## Small molecules in conditioned medium of attached human MDA-MB-453 breast cancer cells, positive ion mode

MDA-MB-453 breast cancer cells, used in this study as a triple-negative model, were grown attached in DMEM with 10% fetal bovine serum and given DMSO vehicle for 48 hours without a medium change. The spent medium was profiled by reversed-phase LC-MS in positive ion mode. The study focuses on tryptophan breakdown through the kynurenine pathway, whose first step is carried out by the enzymes TDO2 and IDO1.

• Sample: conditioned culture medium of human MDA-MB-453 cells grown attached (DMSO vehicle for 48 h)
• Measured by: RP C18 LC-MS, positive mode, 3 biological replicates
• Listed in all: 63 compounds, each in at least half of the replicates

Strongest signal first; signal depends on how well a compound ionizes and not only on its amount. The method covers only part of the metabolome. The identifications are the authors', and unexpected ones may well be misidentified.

• Leucine or Isoleucine
• Phenylalanine
• Tyrosine
• Methionine
• Arginine
• Valine
• Glutamine
• Hypoxanthine
• Proline
• Lysine
• Tryptophan
• Threonine
• Nicotinamide
• Histidine
• Pantothenol
• Cysteine
• Folic acid
• Indolepyruvic acid
• Alanine
• Asparagine
• Picolinic acid
• Guanine
• Ornithine
• Serine
• Xanthine
• Glutamic acid
• Cystine
• Kynurenine
• Allantoic acid
• Methionine sulfoxide or Pyridoxal
• Creatine
• Pantetheine
• Fructose 1,6-bisphosphate
• Aspartic acid
• Anthranilic acid
• 5-Hydroxyisouric acid
• 5-Hydroxyindoleacetic acid
• CAR 2:0
• Creatinine
• CAR 5:0
• Uracil
• UMP
• 2',3'-Cyclic CMP
• CAR 8:0
• 4'-Phosphopantothenic acid
• dAMP
• CAR 4:0
• 4-Acetamidobutanoic acid
• N-Methylethanolamine phosphate
• CAR 6:0
• 3-Methyldioxyindole
• Thymine
• N-Formylkynurenine
• CAR 3:0
• CAR 8:1
• Adenosine
• Allantoin
• 8-Methoxykynurenic acid
• Adenine
• ITP
• Indole-3-acetic acid
• trans-4-Hydroxyproline
• Thymidine

The top of the list is dominated by amino acids supplied in DMEM, such as leucine/isoleucine, phenylalanine, tyrosine, methionine, arginine and valine. Tryptophan is present along with smaller amounts of its catabolites kynurenine and N-formylkynurenine. Peak areas are not comparable between compounds because ionization efficiency differs widely.